Homo sapiens PQBP1 – Polyglutamine-binding protein 1 (entries 1 to 232 of 697)

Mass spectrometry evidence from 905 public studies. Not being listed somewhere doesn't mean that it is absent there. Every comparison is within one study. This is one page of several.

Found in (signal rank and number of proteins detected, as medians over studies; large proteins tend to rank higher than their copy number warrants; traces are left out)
* VL-17A cells	#410 of 6100 (1 study)
* OPM-2 cells	#580 of 8100 (1 study)
* neurons	#490 of 5800 (1 study)
* double-positive cells	#540 of 5800 (1 study)
* LP-1 cells	#670 of 8100 (1 study)
* NT2 cells	#600 of 6100 (2 studies, 340 to 850)
* ES-2 cells	#560 of 4800 (1 study)
* OVSAHO cells	#580 of 5000 (1 study)
* chorionic villus	#220 of 680 (1 study)
* QBI-293 cells	#720 of 7000 (1 study)
* Merkel cell carcinoma xenograft tumor (Homo sapiens with Mus musculus)	#910 of 11000 (1 study)
* IGROV1 cells	#640 of 5200 (1 study)
* HEK293A cells	#600 of 4400 (1 study)
* neural progenitor cells	#790 of 6500 (4 studies, 590 to 880)
* HEL cells	#740 of 5500 (1 study)
* A2780 cells	#820 of 6100 (4 studies, 640 to 870)
* CaOV3 cells	#790 of 5000 (1 study)
* spleen	#640 of 3200 (1 study)
* AML cells	#850 of 5700 (2 studies, 570 to 1100)
* imBMEP-A cells	#670 of 3500 (1 study)
* Huh7 cells	#960 of 7200 (11 studies, middle half 670 to 2100)
* stem cell-derived islets	#780 of 4700 (1 study)
* EA.hy926 cells	#1000 of 7900 (2 studies, 760 to 1300)
* skin tumor	#950 of 6500 (1 study)
* SW620 cells	#960 of 6700 (4 studies, 680 to 1700)
* Flp-In 293 cells	#1000 of 7700 (1 study)
* Huh7 cells (Homo sapiens with SARS coronavirus)	#980 of 6500 (1 study)
* NCI-H23 cells	#920 of 5400 (2 studies, 690 to 1200)
* KM12L4a cells	#960 of 5600 (1 study)
* hematopoietic stem cells	#790 of 3500 (1 study)
* SK-MEL-239 cells	#970 of 4700 (1 study)
* brain endothelial cells	#1300 of 8500 (1 study)
* T24 cells	#1100 of 5700 (3 studies, 260 to 3000)
* RPMI-8226 cells	#1100 of 6200 (2 studies, 700 to 1600)
* KM12C cells	#1200 of 6800 (1 study)
* K029A cells	#1200 of 6600 (1 study)
* BJ-5ta cells	#1200 of 6400 (1 study)
* B-ALL cells	#630 of 1800 (1 study)
* SCC13 cells	#980 of 4400 (1 study)
* medulloblastoma tumor	#1300 of 8300 (1 study)
* DAOY cells	#1200 of 5900 (2 studies, 1100 to 1200)
* OCI cells	#810 of 2900 (1 study)
* Huh7 cells (Homo sapiens with Dengue virus)	#640 of 1800 (1 study)
* NT2-D1 cells	#1100 of 4800 (1 study)
* trophectoderm-like cells	#1400 of 8600 (1 study)
* kidney endothelial cells	#1400 of 8500 (1 study)
* telencephalic organoids	#1200 of 5900 (1 study)
* aortic endothelial cells	#1400 of 8600 (1 study)
* MelJuSo cells	#1300 of 6700 (1 study)
* HSC-6 cells	#910 of 3200 (1 study)
* OMM2.3 cells	#920 of 3300 (1 study)
* SW480 cells	#1300 of 6700 (8 studies, middle half 880 to 1900)
* A431 cells	#1400 of 7900 (3 studies, 670 to 4000)
* KM12SM cells	#1300 of 6700 (1 study)
* SK-OV-3 cells	#870 of 2800 (4 studies, 580 to 1300)
* BT-474 cells	#1300 of 6100 (3 studies, 1200 to 1700)
* Ishikawa cells	#1200 of 5400 (2 studies, 780 to 1600)
* Huh7 cells (Homo sapiens with Poliovirus)	#700 of 1800 (1 study)
* lung endothelial cells	#1500 of 8500 (1 study)
* Jurkat cells	#1300 of 5600 (19 studies, middle half 1000 to 1900)
* neuroblastoma cells	#880 of 2700 (2 studies, 280 to 1500)
* NIH:OVCAR-3 cells	#1200 of 4900 (1 study)
* HEK293 cells	#1400 of 6200 (42 studies, middle half 960 to 2000)
* U1 cells (Homo sapiens with Human immunodeficiency virus 1)	#1400 of 6400 (1 study)
* diffuse intrinsic pontine glioma cells	#880 of 2600 (1 study)
* liver endothelial cells	#1600 of 8400 (1 study)
* AMO-1 cells	#1100 of 3900 (2 studies, 810 to 1400)
* cardiac endothelial cells	#1600 of 8400 (1 study)
* SK-N-BE(2)-C cells	#1200 of 4700 (1 study)
* HAP1 cells	#1500 of 7100 (11 studies, middle half 1300 to 1700)
* LS174T cells	#1200 of 4700 (2 studies, 1000 to 1400)
* melanoma tumor	#930 of 2700 (1 study)
* peripheral blood AML blasts	#1300 of 5500 (1 study)
* MV4-11 cells	#1400 of 6300 (6 studies, 1100 to 2900)
* chronic lymphocytic leukemia cells	#1200 of 4000 (2 studies, 660 to 1700)
* OVCAR-3 cells	#1600 of 7300 (3 studies, 1000 to 1800)
* JHOC-5 cells	#1500 of 6900 (2 studies, 500 to 2500)
* blood outgrowth endothelial cells	#1700 of 8300 (1 study)
* intestine	#850 of 2200 (1 study)
* H460 cells	#1300 of 4800 (2 studies, 950 to 1600)
* iPS cells	#1600 of 7100 (2 studies, 680 to 2400)
* Huh7 cells (Homo sapiens with Zika virus)	#790 of 1800 (1 study)
* ventricular zone	#940 of 2600 (1 study)
* medulloblastoma	#1600 of 7700 (2 studies, 1300 to 1900)
* Ramos cells	#1200 of 4500 (5 studies, 830 to 2200)
* colon organoids	#1600 of 7500 (1 study)
* NLF cells	#1100 of 3600 (1 study)
* SCC-25 cells	#1100 of 3300 (1 study)
* CD4+ T cells	#1600 of 7700 (3 studies, 770 to 3200)
* HEK293T cells (Homo sapiens with Human immunodeficiency virus 1)	#560 of 880 (1 study)
* SK-N-BE(2) cells	#1500 of 6600 (2 studies, 1200 to 1900)
* HUVEC-CS cells	#1500 of 5900 (1 study)
* T-ALL cells	#1300 of 4800 (2 studies, 1100 to 1600)
* lymphoma cell lines	#1800 of 9100 (1 study)
* 22Rv1 cells	#1400 of 5000 (8 studies, middle half 990 to 1500)
* K562 cells	#1500 of 6200 (20 studies, middle half 1100 to 2200)
* low-grade serous ovarian cancer cells	#1100 of 3400 (1 study)
* Huh7 xenograft tumor (Homo sapiens with Mus musculus)	#1300 of 4400 (1 study)
* mobilized peripheral blood CD34+ cells	#1800 of 8300 (1 study)
* HMC3 cells	#1700 of 8100 (2 studies, 1300 to 2200)
* AC16 cells	#1600 of 6500 (2 studies, 1300 to 1900)
* JSQ-3 cells	#1100 of 3300 (1 study)
* EBC-1 cells	#1400 of 5000 (2 studies, 830 to 1900)
* neural retina	#560 of 810 (1 study)
* EGI-1 cells	#1500 of 5800 (1 study)
* MIA PaCa-2 cells	#1500 of 6100 (8 studies, middle half 1300 to 1800)
* A375 cells	#1500 of 5900 (12 studies, middle half 1000 to 2000)
* MEG-01 cells	#1700 of 7300 (2 studies, 1200 to 2200)
* KM12 cells	#1500 of 5500 (2 studies, 1400 to 1500)
* NBL-S cells	#1300 of 3900 (1 study)
* cardiac fibroblasts	#1300 of 3900 (1 study)
* OV231 cells	#1700 of 7200 (1 study)
* RD cells	#1800 of 7700 (2 studies, 1400 to 2200)
* HPB-ALL cells	#1200 of 3200 (1 study)
* leukemic stem/progenitor cells	#1800 of 7800 (1 study)
* T-REx-293 cells	#1700 of 7100 (2 studies, 1400 to 2000)
* PEO1 cells	#1600 of 6300 (1 study)
* cortical plate	#1000 of 2600 (1 study)
* choroid plexus organoids	#1600 of 6300 (1 study)
* A375R cells	#1600 of 5600 (1 study)
* MM.1S cells	#1600 of 5600 (8 studies, middle half 1100 to 2300)
* colon cancer cells	#1600 of 6100 (1 study)
* Panc 10.05 cells	#1500 of 5500 (1 study)
* HT-29 cells	#1800 of 7500 (5 studies, 1300 to 2400)
* WPMY-1 cells	#1200 of 3100 (1 study)
* NCI-H292 cells	#1600 of 6000 (1 study)
* HEK293 Flp-In cells	#1900 of 8400 (1 study)
* NB1 cells	#1900 of 8300 (2 studies, 1100 to 2800)
* iPSC-derived dopaminergic neurons	#2000 of 8800 (1 study)
* SNU-C5 cells (Homo sapiens with Escherichia coli)	#2000 of 9100 (1 study)
* HEK293T cells (Homo sapiens with Severe acute respiratory syndrome coronavirus 2)	#1500 of 5200 (1 study)
* OV81.2 cells	#1800 of 7200 (1 study)
* 451Lu cells	#1400 of 4000 (1 study)
* H9 embryonic stem cells	#1400 of 4600 (1 study)
* H441 cells	#1900 of 7600 (3 studies, 1600 to 3600)
* CHME3 cells	#1300 of 3800 (1 study)
* tumor	#1700 of 6200 (1 study)
* induced pluripotent stem cells	#1900 of 7500 (16 studies, middle half 1500 to 2400)
* DLD-1 cells	#1400 of 3800 (9 studies, middle half 1300 to 1800)
* embryonic stem cells	#1900 of 7100 (6 studies, 1100 to 2500)
* SUP-T1 cells	#1200 of 2700 (2 studies, 870 to 1400)
* Panc-1 cells	#1700 of 6200 (6 studies, 700 to 3400)
* KARPAS-45 cells	#1300 of 3400 (1 study)
* SNU-C5 cells	#2000 of 8000 (1 study)
* HK-2 cells	#1500 of 4600 (2 studies, 580 to 2500)
* pericytes (Homo sapiens with Severe acute respiratory syndrome coronavirus 2)	#1800 of 6500 (1 study)
* PSN1 cells	#2100 of 8900 (1 study)
* embryoid bodies	#1900 of 7200 (1 study)
* LX-2 cells	#1900 of 7300 (2 studies, 1500 to 2400)
* HepG2 cells	#1900 of 6700 (17 studies, middle half 1200 to 2300)
* MD55A3 cells	#2000 of 7700 (1 study)
* U-87 MG cells	#2000 of 7900 (2 studies, 1400 to 2700)
* SK-BR-3 cells	#1500 of 4500 (2 studies, 830 to 2300)
* LUHMES cells	#1600 of 4700 (2 studies, 1400 to 1900)
* PANC-1 and stellate cell co-culture	#1100 of 2200 (1 study)
* IMR-32 cells	#1300 of 3200 (1 study)
* THP-1 macrophages	#1800 of 5500 (7 studies, 560 to 4600)
* BeWo b30 cells	#1500 of 4000 (1 study)
* ALL-SIL cells	#1400 of 3300 (1 study)
* HEK293T cells	#1800 of 5500 (42 studies, middle half 1300 to 2000)
* LOUCY cells	#1400 of 3600 (1 study)
* D283 Med cells	#2300 of 9600 (1 study)
* iPSC-derived midbrain progenitor cells	#2000 of 6700 (1 study)
* cerebral organoids	#1900 of 6100 (7 studies, 1300 to 3800)
* prostate cancer cells	#2200 of 8400 (2 studies, 2000 to 2400)
* iPSC-derived neuronal cells	#2100 of 7600 (1 study)
* MCF10A cells	#2000 of 6800 (6 studies, 1400 to 2700)
* oral squamous cell carcinoma	#1600 of 4600 (1 study)
* H4 cells	#1700 of 5100 (1 study)
* synovial fibroblasts	#1100 of 2200 (1 study)
* KURAMOCHI cells	#1700 of 5100 (1 study)
* blastocyst	#1900 of 5800 (1 study)
* CCRF-CEM cells	#1500 of 3600 (1 study)
* HD-MB03 cells	#1600 of 4300 (2 studies, 1100 to 2200)
* SH-SY5Y cells	#2100 of 7500 (13 studies, middle half 1400 to 2800)
* Ewing sarcoma cells	#2100 of 7300 (1 study)
* HPAC cells	#1900 of 6100 (1 study)
* lymphoblastoid cells	#1500 of 3600 (2 studies, 1400 to 1600)
* T47D cells	#1800 of 5300 (4 studies, 1600 to 2200)
* U2OS cells	#1800 of 5000 (19 studies, middle half 1400 to 2000)
* iPSC-derived midbrain dopaminergic neurons	#2100 of 6800 (2 studies, 1500 to 2600)
* dermal microvascular endothelial cells	#2000 of 6700 (2 studies, 670 to 3400)
* SeAx cells	#1500 of 3500 (1 study)
* A549 cells (Homo sapiens with Severe acute respiratory syndrome coronavirus 2)	#1700 of 4500 (3 studies, 1600 to 2600)
* KMS-34 cells	#1700 of 4700 (1 study)
* DU145 cells	#2000 of 6200 (2 studies, 860 to 3100)
* A1847 cells	#1700 of 4400 (1 study)
* VCaP cells	#2000 of 6300 (2 studies, 1500 to 2500)
* gastric cancer cell lines	#2200 of 7500 (1 study)
* SQ20B cells	#1400 of 3200 (1 study)
* SK-MEL-2 cells	#2100 of 6600 (1 study)
* NALM-6 cells	#2300 of 8100 (1 study)
* UT-7 cells	#2000 of 5900 (1 study)
* pancreatic cancer cells	#2000 of 6300 (3 studies, 1900 to 2500)
* GAMG cells	#2200 of 7400 (1 study)
* SW48 cells	#1500 of 3400 (1 study)
* conventional CD4+ T cells	#1400 of 3000 (1 study)
* HCT-15 cells	#2000 of 5900 (2 studies, 840 to 3100)
* pericytes (Homo sapiens with Human immunodeficiency virus 1 with Severe acute respiratory syndrome coronavirus 2)	#2100 of 6500 (1 study)
* SW1463 cells	#2400 of 8600 (1 study)
* HUVEC	#2100 of 6500 (5 studies, 1300 to 2700)
* iPSC-derived neurons	#2200 of 6900 (5 studies, 720 to 2600)
* Caki-1 cells	#1500 of 3400 (1 study)
* BE(2)-C cells	#1900 of 5400 (2 studies, 1200 to 2600)
* ChiPS4 cells	#1600 of 3900 (1 study)
* BEAS-2B cells	#1900 of 5100 (2 studies, 1000 to 2700)
* iPSC-derived cardiomyocytes	#2100 of 6200 (5 studies, 1900 to 3700)
* SK-N-BE(2) cells (Homo sapiens with Human alphaherpesvirus 3)	#2000 of 5600 (1 study)
* regulatory T cells	#1500 of 3100 (1 study)
* breast	#2000 of 5900 (1 study)
* CD8+ CAR-T cells	#2100 of 6400 (1 study)
* U937 cells	#1900 of 5400 (6 studies, 1500 to 2400)
* melanoma cells	#2100 of 6100 (2 studies, 2000 to 2100)
* MO3.13 cells	#1100 of 1700 (1 study)
* 2102Ep cells	#1500 of 3200 (1 study)
* induced hepatocytes	#2000 of 5900 (1 study)
* ECRF24 cells	#1500 of 3300 (1 study)
* AC16 cells (Homo sapiens with Severe acute respiratory syndrome coronavirus 2)	#1800 of 4400 (1 study)
* PC-3 cells	#2300 of 7200 (6 studies, 440 to 6200)
* SCC61 cells	#1500 of 3300 (1 study)
* A549 cells	#2100 of 6300 (24 studies, middle half 1800 to 2800)
* Caki-2 cells	#1500 of 3300 (1 study)
* GSC456 glioblastoma stem cells	#2200 of 7000 (1 study)
* A431/CCKBR cells	#1600 of 3500 (1 study)
* HMy2.C1R cells	#2400 of 7700 (1 study)
* HaCaT cells	#2000 of 5800 (5 studies, 940 to 3100)
* peripheral blood leukemia cells	#2000 of 5600 (3 studies, 1400 to 2200)
* SUM159PT cells	#2000 of 5500 (3 studies, 1200 to 2200)
* MKN45 cells	#1300 of 2400 (1 study)
* KBM-7 cells	#2400 of 7500 (1 study)
* LN-229 cells	#1500 of 2900 (1 study)
* bladder cancer cell lines	#1900 of 4900 (1 study)